## ACTC1 Actin alpha cardiac muscle 1, Canis lupus [F2Z4N7]

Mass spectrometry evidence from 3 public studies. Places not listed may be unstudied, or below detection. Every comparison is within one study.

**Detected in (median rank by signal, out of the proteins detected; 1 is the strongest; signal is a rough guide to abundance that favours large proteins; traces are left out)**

  MDCK cells (Canis lupus familiaris with Influenza A virus); rank 270 of 1300 (1 study)
  SI-6 cells (Canis lupus familiaris with Influenza A virus); rank 350 of 1300 (1 study)
  cerebrospinal fluid; rank 600 of 1000 (1 study)

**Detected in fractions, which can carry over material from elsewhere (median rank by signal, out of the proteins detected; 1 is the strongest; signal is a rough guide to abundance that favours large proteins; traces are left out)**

  cerebrospinal fluid, SEC fraction 5; rank 360 of 1200 (1 study)

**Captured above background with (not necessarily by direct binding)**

  claudin 15 pull-down vs GFP alone, in anti-GFP pull-downs from MDCK-C7 cells expressing tagged human claudins or GFP: 3.2x (n=4)
  claudin 18.2 pull-down vs GFP alone, in anti-GFP pull-downs from MDCK-C7 cells expressing tagged human claudins or GFP: 2.5x (n=4)